# Kryptolebias marmoratus prothymosin alpha-B-like (XP_017259252.1)

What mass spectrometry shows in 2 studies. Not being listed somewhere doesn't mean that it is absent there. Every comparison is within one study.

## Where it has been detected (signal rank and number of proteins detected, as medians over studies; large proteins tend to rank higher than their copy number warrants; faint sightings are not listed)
• brain | rank 250 of 810 (1 study)
• forebrain | rank 310 of 1200 (1 study)
• liver | rank 420 of 800 (1 study)